**Homo sapiens F2RL2, Proteinase-activated receptor 3**

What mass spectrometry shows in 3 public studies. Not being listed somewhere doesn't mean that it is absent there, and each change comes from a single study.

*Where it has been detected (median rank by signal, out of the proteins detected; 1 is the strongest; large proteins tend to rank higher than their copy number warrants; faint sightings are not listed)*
Ewing sarcoma cells [#2200 of 7300 (1 study)]

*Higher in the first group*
human Huh7 hepatoma cells | 10 mM FAC vs untreated | 1.8x (n=4)
human Huh7 hepatoma cells | 10 mM FAC with copper vs untreated | 2x (n=4)

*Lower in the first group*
proliferative early-passage human IMR90 lung fibroblasts | Inflachromene (5 days) vs untreated | 1.9x (n=3)
proliferative early-passage human IMR90 lung fibroblasts | hydrogen peroxide (2 h, lysed 24 h later) vs untreated | 1.6x (n=3)
human IMR90 lung fibroblasts | replicative senescence vs proliferative, both treated with 8 uM Bortezomib for 4 h | 1.7x (n=4)